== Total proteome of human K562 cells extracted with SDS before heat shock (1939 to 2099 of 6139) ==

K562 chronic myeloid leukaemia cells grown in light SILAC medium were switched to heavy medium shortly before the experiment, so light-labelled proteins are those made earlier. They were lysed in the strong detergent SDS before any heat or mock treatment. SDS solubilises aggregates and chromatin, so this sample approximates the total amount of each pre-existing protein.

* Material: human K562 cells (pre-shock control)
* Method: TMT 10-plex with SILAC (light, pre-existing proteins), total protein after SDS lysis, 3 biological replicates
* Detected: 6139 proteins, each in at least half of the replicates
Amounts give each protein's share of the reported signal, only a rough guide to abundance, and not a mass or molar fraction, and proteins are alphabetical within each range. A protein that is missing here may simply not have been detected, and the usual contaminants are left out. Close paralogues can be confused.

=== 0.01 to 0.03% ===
{"gene_name": "ABT1", "accession": "Q9ULW3", "protein": "Activator of basal transcription 1"}
{"gene_name": "ACSM3", "accession": "H3BSM0", "protein": "Acyl-coenzyme A synthetase ACSM3, mitochondrial"}
{"gene_name": "ALDH4A1", "accession": "P30038", "protein": "Delta-1-pyrroline-5-carboxylate dehydrogenase, mitochondrial"}
{"gene_name": "ANKRD28", "accession": "O15084", "protein": "Serine/threonine-protein phosphatase 6 regulatory ankyrin repeat subunit A"}
{"gene_name": "ARAP1", "accession": "Q96P48", "protein": "Arf-GAP with Rho-GAP domain, ANK repeat and PH domain-containing protein 1"}
{"gene_name": "ARHGEF12", "accession": "E9PMR6", "protein": "Rho guanine nucleotide exchange factor 12"}
{"gene_name": "ARID2", "accession": "Q68CP9", "protein": "AT-rich interactive domain-containing protein 2"}
{"gene_name": "ASL", "accession": "P04424", "protein": "Argininosuccinate lyase"}
{"gene_name": "AUP1", "accession": "Q9Y679", "protein": "Lipid droplet-regulating VLDL assembly factor AUP1"}
{"gene_name": "BCAP29", "accession": "C9JTE9", "protein": "B-cell receptor-associated protein 29"}
{"gene_name": "BLTP3A", "accession": "Q6BDS2", "protein": "Bridge-like lipid transfer protein family member 3A"}
{"gene_name": "BPNT1", "accession": "A6NF51", "protein": "3'(2'),5'-bisphosphate nucleotidase 1"}
{"gene_name": "BRD8", "accession": "B5MCW3", "protein": "Bromodomain-containing protein 8"}
{"gene_name": "BUD23", "accession": "O43709", "protein": "18S rRNA (guanine-N(7))-methyltransferase"}
{"gene_name": "C16ORF62", "accession": "E7EWW0", "protein": "UPF0505 protein C16orf62"}
{"gene_name": "CBR1", "accession": "P16152", "protein": "Carbonyl reductase [NADPH] 1"}
{"gene_name": "CCZ1B", "accession": "P86790", "protein": "Vacuolar fusion protein CCZ1 homolog B"}
{"gene_name": "CDC45", "accession": "O75419", "protein": "Cell division control protein 45 homolog"}
{"gene_name": "CENPE", "accession": "Q02224", "protein": "Centromere-associated protein E"}
{"gene_name": "CHMP2A", "accession": "O43633", "protein": "Charged multivesicular body protein 2a"}
{"gene_name": "CLTA", "accession": "P09496", "protein": "Clathrin light chain A"}
{"gene_name": "CRNKL1", "accession": "Q9BZJ0", "protein": "Crooked neck-like protein 1"}
{"gene_name": "CUL4A", "accession": "Q13619", "protein": "Cullin-4A"}
{"gene_name": "CWC27", "accession": "Q6UX04", "protein": "Spliceosome-associated protein CWC27 homolog"}
{"gene_name": "CWF19L1", "accession": "Q69YN2", "protein": "CWF19-like protein 1"}
{"gene_name": "CYP51A1", "accession": "Q16850", "protein": "Lanosterol 14-alpha demethylase"}
{"gene_name": "DCAF7", "accession": "P61962", "protein": "DDB1- and CUL4-associated factor 7"}
{"gene_name": "DHCR7", "accession": "Q9UBM7", "protein": "7-dehydrocholesterol reductase"}
{"gene_name": "DMD", "accession": "P11532", "protein": "Dystrophin"}
{"gene_name": "DNAAF5", "accession": "Q86Y56", "protein": "Dynein axonemal assembly factor 5"}
{"gene_name": "DNAJB4", "accession": "Q9UDY4", "protein": "DnaJ homolog subfamily B member 4"}
{"gene_name": "DUS3L", "accession": "Q96G46", "protein": "tRNA-dihydrouridine(47) synthase [NAD(P)(+)]-like"}
{"gene_name": "ECD", "accession": "O95905", "protein": "Protein ecdysoneless homolog"}
{"gene_name": "EHBP1L1", "accession": "Q8N3D4", "protein": "EH domain-binding protein 1-like protein 1"}
{"gene_name": "EHD4", "accession": "A0A087WUA5", "protein": "EH domain-containing protein 4"}
{"gene_name": "EIF4E2", "accession": "B8ZZ50", "protein": "Eukaryotic translation initiation factor 4E type 2"}
{"gene_name": "ELP2", "accession": "Q6IA86", "protein": "Elongator complex protein 2"}
{"gene_name": "ELP4", "accession": "Q96EB1", "protein": "Elongator complex protein 4"}
{"gene_name": "ERAP1", "accession": "Q9NZ08", "protein": "Endoplasmic reticulum aminopeptidase 1"}
{"gene_name": "ERH", "accession": "P84090", "protein": "Enhancer of rudimentary homolog"}
{"gene_name": "ERLIN1", "accession": "O75477", "protein": "Erlin-1"}
{"gene_name": "EXOSC2", "accession": "A3KFL2", "protein": "Exosome complex component RRP4"}
{"gene_name": "EXOSC7", "accession": "Q15024", "protein": "Exosome complex component RRP42"}
{"gene_name": "EZH2", "accession": "Q15910", "protein": "Histone-lysine N-methyltransferase EZH2"}
{"gene_name": "FAM98B", "accession": "Q52LJ0", "protein": "Protein FAM98B"}
{"gene_name": "FASTKD2", "accession": "Q9NYY8", "protein": "FAST kinase domain-containing protein 2, mitochondrial"}
{"gene_name": "FBLN1", "accession": "P23142", "protein": "Fibulin-1"}
{"gene_name": "FRG1", "accession": "Q14331", "protein": "Protein FRG1"}
{"gene_name": "GALE", "accession": "Q14376", "protein": "UDP-glucose 4-epimerase"}
{"gene_name": "GALNT2", "accession": "Q10471", "protein": "Polypeptide N-acetylgalactosaminyltransferase 2"}
{"gene_name": "GBA", "accession": "A0A0G2JLB3", "protein": "Glucosylceramidase"}
{"gene_name": "GCDH", "accession": "Q92947", "protein": "Glutaryl-CoA dehydrogenase, mitochondrial"}
{"gene_name": "GDI1", "accession": "P31150", "protein": "Rab GDP dissociation inhibitor alpha"}
{"gene_name": "GLUD1", "accession": "P00367", "protein": "Glutamate dehydrogenase 1, mitochondrial"}
{"gene_name": "GTSF1", "accession": "G3V1V4", "protein": "Family with sequence similarity 112, member B, isoform CRA_b"}
{"gene_name": "H3BMM5", "accession": "H3BMM5", "protein": "Vacuolar protein sorting-associated protein 33A"}
{"gene_name": "HAUS3", "accession": "Q68CZ6", "protein": "HAUS augmin-like complex subunit 3"}
{"gene_name": "HCCS", "accession": "P53701", "protein": "Holocytochrome c-type synthase"}
{"gene_name": "HCLS1", "accession": "E7EVW7", "protein": "Hematopoietic lineage cell-specific protein"}
{"gene_name": "HYPK", "accession": "Q9NX55", "protein": "Huntingtin-interacting protein K"}
{"gene_name": "KDM2A", "accession": "I3VM54", "protein": "Lysine-specific demethylase 2A"}
{"gene_name": "KIFBP", "accession": "Q96EK5", "protein": "KIF-binding protein"}
{"gene_name": "KMT2D", "accession": "O14686", "protein": "Histone-lysine N-methyltransferase 2D"}
{"gene_name": "LARP4", "accession": "Q71RC2", "protein": "La-related protein 4"}
{"gene_name": "LYN", "accession": "P07948", "protein": "Tyrosine-protein kinase Lyn"}
{"gene_name": "MAPK3", "accession": "P27361", "protein": "Mitogen-activated protein kinase 3"}
{"gene_name": "MARK3", "accession": "A0A0A0MSZ1", "protein": "MAP/microtubule affinity-regulating kinase 3"}
{"gene_name": "MBD3", "accession": "O95983", "protein": "Methyl-CpG-binding domain protein 3"}
{"gene_name": "MBNL1", "accession": "A0A0A0MQX8", "protein": "Muscleblind-like protein 1"}
{"gene_name": "MCTS1", "accession": "Q9ULC4", "protein": "Malignant T-cell-amplified sequence 1"}
{"gene_name": "ME1", "accession": "P48163", "protein": "NADP-dependent malic enzyme"}
{"gene_name": "MED1", "accession": "Q15648", "protein": "Mediator of RNA polymerase II transcription subunit 1"}
{"gene_name": "MINPP1", "accession": "Q9UNW1", "protein": "Multiple inositol polyphosphate phosphatase 1"}
{"gene_name": "MPST", "accession": "P25325", "protein": "3-mercaptopyruvate sulfurtransferase"}
{"gene_name": "MRPS5", "accession": "P82675", "protein": "Small ribosomal subunit protein uS5m"}
{"gene_name": "MYDGF", "accession": "Q969H8", "protein": "Myeloid-derived growth factor"}
{"gene_name": "NAA10", "accession": "P41227", "protein": "N-alpha-acetyltransferase 10"}
{"gene_name": "NBN", "accession": "A0A0C4DG07", "protein": "Nibrin"}
{"gene_name": "NCSTN", "accession": "Q92542", "protein": "Nicastrin"}
{"gene_name": "NDUFA9", "accession": "Q16795", "protein": "NADH dehydrogenase [ubiquinone] 1 alpha subcomplex subunit 9, mitochondrial"}
{"gene_name": "NELFA", "accession": "A0A0C4DFX9", "protein": "Negative elongation factor A"}
{"gene_name": "NOL7", "accession": "Q9UMY1", "protein": "U3 small nucleolar RNA-associated protein NOL7"}
{"gene_name": "NUB1", "accession": "H3BM14", "protein": "NEDD8 ultimate buster 1"}
{"gene_name": "NUCB1", "accession": "Q02818", "protein": "Nucleobindin-1"}
{"gene_name": "NUDCD3", "accession": "Q8IVD9", "protein": "NudC domain-containing protein 3"}
{"gene_name": "NUP43", "accession": "Q8NFH3", "protein": "Nucleoporin Nup43"}
{"gene_name": "OARD1", "accession": "Q9Y530", "protein": "ADP-ribose glycohydrolase OARD1"}
{"gene_name": "OGFOD1", "accession": "A0A0A0MTR2", "protein": "Prolyl 3-hydroxylase OGFOD1"}
{"gene_name": "PHF3", "accession": "Q92576", "protein": "PHD finger protein 3"}
{"gene_name": "PHKB", "accession": "Q93100", "protein": "Phosphorylase b kinase regulatory subunit beta"}
{"gene_name": "PIP4K2C", "accession": "Q8TBX8", "protein": "Phosphatidylinositol 5-phosphate 4-kinase type-2 gamma"}
{"gene_name": "POGZ", "accession": "Q7Z3K3", "protein": "Pogo transposable element with ZNF domain"}
{"gene_name": "POLR2E", "accession": "P19388", "protein": "DNA-directed RNA polymerases I, II, and III subunit RPABC1"}
{"gene_name": "POLRMT", "accession": "O00411", "protein": "DNA-directed RNA polymerase, mitochondrial"}
{"gene_name": "PPP2R1B", "accession": "P30154", "protein": "Serine/threonine-protein phosphatase 2A 65 kDa regulatory subunit A beta isoform"}
{"gene_name": "PPP2R2A", "accession": "P63151", "protein": "Serine/threonine-protein phosphatase 2A 55 kDa regulatory subunit B alpha isoform"}
{"gene_name": "PPP2R5A", "accession": "Q15172", "protein": "Serine/threonine-protein phosphatase 2A 56 kDa regulatory subunit alpha isoform"}
{"gene_name": "PRPF38A", "accession": "Q8NAV1", "protein": "Pre-mRNA-splicing factor 38A"}
{"gene_name": "PSMB4", "accession": "P28070", "protein": "Proteasome subunit beta type-4"}
{"gene_name": "RAB8B", "accession": "Q92930", "protein": "Ras-related protein Rab-8B"}
{"gene_name": "RAD18", "accession": "Q9NS91", "protein": "E3 ubiquitin-protein ligase RAD18"}
{"gene_name": "RANBP9", "accession": "Q96S59", "protein": "Ran-binding protein 9"}
{"gene_name": "RBM3", "accession": "P98179", "protein": "RNA-binding protein 3"}
{"gene_name": "RCN2", "accession": "Q14257", "protein": "Reticulocalbin-2"}
{"gene_name": "RCOR1", "accession": "Q9UKL0", "protein": "REST corepressor 1"}
{"gene_name": "REEP5", "accession": "Q00765", "protein": "Receptor expression-enhancing protein 5"}
{"gene_name": "RIOK1", "accession": "Q9BRS2", "protein": "Serine/threonine-protein kinase RIO1"}
{"gene_name": "RIPK1", "accession": "Q13546", "protein": "Receptor-interacting serine/threonine-protein kinase 1"}
{"gene_name": "RNASEH2A", "accession": "O75792", "protein": "Ribonuclease H2 subunit A"}
{"gene_name": "RNPS1", "accession": "H3BMM9", "protein": "RNA-binding protein with serine-rich domain 1"}
{"gene_name": "RPL37", "accession": "P61927", "protein": "Large ribosomal subunit protein eL37"}
{"gene_name": "RPS27", "accession": "P42677", "protein": "Small ribosomal subunit protein eS27"}
{"gene_name": "RSBN1L", "accession": "A0A087X239", "protein": "Round spermatid basic protein 1-like protein"}
{"gene_name": "RSF1", "accession": "Q96T23", "protein": "Remodeling and spacing factor 1"}
{"gene_name": "S100A13", "accession": "Q99584", "protein": "Protein S100-A13"}
{"gene_name": "SAMHD1", "accession": "Q9Y3Z3", "protein": "Deoxynucleoside triphosphate triphosphohydrolase SAMHD1"}
{"gene_name": "SDF2L1", "accession": "Q9HCN8", "protein": "Stromal cell-derived factor 2-like protein 1"}
{"gene_name": "SEC24D", "accession": "O94855", "protein": "Protein transport protein Sec24D"}
{"gene_name": "SETD2", "accession": "Q9BYW2", "protein": "Histone-lysine N-methyltransferase SETD2"}
{"gene_name": "SHMT1", "accession": "P34896", "protein": "Serine hydroxymethyltransferase, cytosolic"}
{"gene_name": "SLC1A4", "accession": "P43007", "protein": "Neutral amino acid transporter A"}
{"gene_name": "SLC25A11", "accession": "I3L1P8", "protein": "Mitochondrial 2-oxoglutarate/malate carrier protein"}
{"gene_name": "SLC25A12", "accession": "O75746", "protein": "Electrogenic aspartate/glutamate antiporter SLC25A12, mitochondrial"}
{"gene_name": "SLMAP", "accession": "Q14BN4", "protein": "Sarcolemmal membrane-associated protein"}
{"gene_name": "SORT1", "accession": "Q99523", "protein": "Sortilin"}
{"gene_name": "SPAST", "accession": "Q9UBP0", "protein": "Spastin"}
{"gene_name": "SPC25", "accession": "Q9HBM1", "protein": "Kinetochore protein Spc25"}
{"gene_name": "SPEN", "accession": "Q96T58", "protein": "Msx2-interacting protein"}
{"gene_name": "SREK1", "accession": "Q8WXA9", "protein": "Splicing regulatory glutamine/lysine-rich protein 1"}
{"gene_name": "SSR4", "accession": "P51571", "protein": "Translocon-associated protein subunit delta"}
{"gene_name": "STAM", "accession": "Q92783", "protein": "Signal transducing adapter molecule 1"}
{"gene_name": "STRN", "accession": "O43815", "protein": "Striatin"}
{"gene_name": "TARS2", "accession": "Q9BW92", "protein": "Threonine--tRNA ligase, mitochondrial"}
{"gene_name": "TBC1D23", "accession": "Q9NUY8", "protein": "TBC1 domain family member 23"}
{"gene_name": "TERF2IP", "accession": "Q9NYB0", "protein": "Telomeric repeat-binding factor 2-interacting protein 1"}
{"gene_name": "TIPRL", "accession": "O75663", "protein": "TIP41-like protein"}
{"gene_name": "TMED2", "accession": "Q15363", "protein": "Transmembrane emp24 domain-containing protein 2"}
{"gene_name": "TNKS1BP1", "accession": "Q9C0C2", "protein": "182 kDa tankyrase-1-binding protein"}
{"gene_name": "TRAFD1", "accession": "O14545", "protein": "TRAF-type zinc finger domain-containing protein 1"}
{"gene_name": "TTI1", "accession": "O43156", "protein": "TELO2-interacting protein 1 homolog"}
{"gene_name": "TUBA4A", "accession": "C9JJQ8", "protein": "Tubulin alpha-4A chain"}
{"gene_name": "UBA5", "accession": "E7EQ61", "protein": "Ubiquitin-like modifier-activating enzyme 5"}
{"gene_name": "UBE2Q1", "accession": "Q7Z7E8", "protein": "Ubiquitin-conjugating enzyme E2 Q1"}
{"gene_name": "UBL4A", "accession": "P11441", "protein": "Ubiquitin-like protein 4A"}
{"gene_name": "UFC1", "accession": "Q9Y3C8", "protein": "Ubiquitin-fold modifier-conjugating enzyme 1"}
{"gene_name": "UGDH", "accession": "O60701", "protein": "UDP-glucose 6-dehydrogenase"}
{"gene_name": "USP34", "accession": "Q70CQ2", "protein": "Ubiquitin carboxyl-terminal hydrolase 34"}
{"gene_name": "UTP11", "accession": "Q9Y3A2", "protein": "Probable U3 small nucleolar RNA-associated protein 11"}
{"gene_name": "VPS45", "accession": "Q9NRW7", "protein": "Vacuolar protein sorting-associated protein 45"}
{"gene_name": "VPS53", "accession": "Q5VIR6", "protein": "Vacuolar protein sorting-associated protein 53 homolog"}
{"gene_name": "VTA1", "accession": "A0A087WY55", "protein": "Chromosome 6 open reading frame 55, isoform CRA_b"}
{"gene_name": "WDR18", "accession": "A0A0A0MQU0", "protein": "WD repeat-containing protein 18"}
{"gene_name": "WDR4", "accession": "P57081", "protein": "tRNA (guanine-N(7)-)-methyltransferase non-catalytic subunit WDR4"}
{"gene_name": "WRN", "accession": "Q14191", "protein": "Bifunctional 3'-5' exonuclease/ATP-dependent helicase WRN"}
{"gene_name": "WRNIP1", "accession": "Q96S55", "protein": "ATPase WRNIP1"}
{"gene_name": "WTAP", "accession": "Q15007", "protein": "Pre-mRNA-splicing regulator WTAP"}
{"gene_name": "XPO4", "accession": "F2Z2X4", "protein": "Exportin-4"}
{"gene_name": "YBX3", "accession": "P16989", "protein": "Y-box-binding protein 3"}
{"gene_name": "YY1", "accession": "P25490", "protein": "Transcriptional repressor protein YY1"}
{"gene_name": "ZC3H14", "accession": "Q6PJT7", "protein": "Zinc finger CCCH domain-containing protein 14"}
{"gene_name": "ZNF512", "accession": "G3XAG1", "protein": "Zinc finger protein 512"}